Title: AQP7 – Aquaporin-7, Homo sapiens

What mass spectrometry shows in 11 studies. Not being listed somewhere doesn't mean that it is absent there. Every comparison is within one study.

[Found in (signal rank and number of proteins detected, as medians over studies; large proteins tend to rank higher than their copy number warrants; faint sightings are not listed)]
  sperm: no. 1000 of 4000 (7 studies, 410 to 1400)
  cultured adipocytes: no. 2200 of 6000 (1 study)
  thoracic aorta: no. 2500 of 6800 (1 study)

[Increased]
  adipocytes differentiated in culture from stromal vascular fraction cells of human subcutaneous adipose tissue; rosiglitazone vs solvent control: quantified only in rosiglitazone (n=7)
  in vitro differentiated human SGBS adipocytes; rosiglitazone vs DMSO (4 days): 1.7× (n=4)
  in vitro differentiated human SGBS adipocytes; 10 µM TCBPS vs DMSO (4 days): 1.6× (n=4)
  in vitro differentiated human SGBS adipocytes; rosiglitazone vs DMSO (8 days): 1.9× (n=3)
  in vitro differentiated human SGBS adipocytes; 10 µM TBBPA vs DMSO (8 days): 1.7× (n=4); this study has 2 more such comparisons